== Bacteroides thetaiotaomicron BT_2791 Uracil phosphoribosyltransferase ==

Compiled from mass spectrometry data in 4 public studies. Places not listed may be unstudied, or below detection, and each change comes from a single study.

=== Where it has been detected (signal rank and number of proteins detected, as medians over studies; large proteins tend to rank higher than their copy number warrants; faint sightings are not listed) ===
• cultured cells (Bacteroides thetaiotaomicron with Agathobacter rectalis)  no. 710 of 2000 (1 study)
• cultured cells  no. 730 of 1900 (4 studies, 620 to 850)

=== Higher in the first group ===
• whole cells of Bacteroides thetaiotaomicron VPI-5482; ppGpp0 in rokA deletion vs rokA deletion alone: 1.8x (n=5)